## Zyxin (ZYX), Macaca mulatta

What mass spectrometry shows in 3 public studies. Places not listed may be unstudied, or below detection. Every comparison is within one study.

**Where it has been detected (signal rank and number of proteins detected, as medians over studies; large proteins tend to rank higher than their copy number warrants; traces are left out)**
• aortic arch — #110 of 4800 (1 study)
• carotid artery — #120 of 4500 (1 study)
• femoral artery — #130 of 3500 (1 study)
• uterus — #170 of 4800 (1 study)
• fallopian tube — #230 of 6400 (1 study)
• lung — #250 of 6200 (1 study)
• femoral vein — #180 of 3300 (1 study)
• spleen — #320 of 6400 (1 study)
• ileocecum — #310 of 5300 (1 study)
• cecum — #430 of 6500 (1 study)
• stomach — #450 of 6600 (1 study)
• ovary — #400 of 4400 (1 study)
• duodenum — #590 of 5900 (1 study)
• skin of back — #700 of 5300 (1 study)
• thymus — #850 of 6800 (1 study)
• adrenal gland — #910 of 7100 (1 study)
• thyroid gland — #760 of 5000 (1 study)
• heart — #730 of 3300 (1 study)
• kidney — #1100 of 5900 (1 study)
• liver — #1200 of 4900 (1 study)
• hypothalamus — #1600 of 6100 (1 study)
• primary visual cortex — #700 of 1200 (1 study)
• supramarginal gyrus — #1600 of 6200 (1 study)
• superior temporal gyrus — #1900 of 6000 (1 study)
• pituitary gland — #2200 of 7200 (1 study)
• hippocampus — #2200 of 5800 (1 study)
• frontal pole — #2200 of 6000 (1 study)
• pancreas — #2100 of 5300 (1 study)

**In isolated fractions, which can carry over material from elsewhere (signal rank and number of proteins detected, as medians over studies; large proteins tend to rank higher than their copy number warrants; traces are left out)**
• prefrontal cortex, heat-stable fraction — #190 of 1200 (1 study)

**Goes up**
• ovary of female rhesus macaques | elderly (23-27 years) vs juvenile (3 years) | 2.6x (n=4)